== TCDM_01472 RING-type domain-containing protein, Trypanosoma cruzi [V5BYZ6] ==

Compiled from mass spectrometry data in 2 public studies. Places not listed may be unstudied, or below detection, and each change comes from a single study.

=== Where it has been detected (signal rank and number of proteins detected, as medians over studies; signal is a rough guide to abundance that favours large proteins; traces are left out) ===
* cultured cells; rank 1500 of 3400 (2 studies, 1100 to 1900)
* cultured cells (Trypanosoma cruzi with Rattus norvegicus); rank 1900 of 3100 (1 study)

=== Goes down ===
* Trypanosoma cruzi Sylvio X10 metacyclic trypomastigotes purified from culture vs Trypanosoma cruzi Sylvio X10 epimastigotes from axenic culture; metacyclic trypomastigotes vs epimastigotes: 1.6× (n=4)
* Trypanosoma cruzi Sylvio X10 amastigotes purified from infected H9-C2 cardiomyocyte cultures vs Trypanosoma cruzi Sylvio X10 epimastigotes from axenic culture; amastigotes vs epimastigotes: 3× (n=4)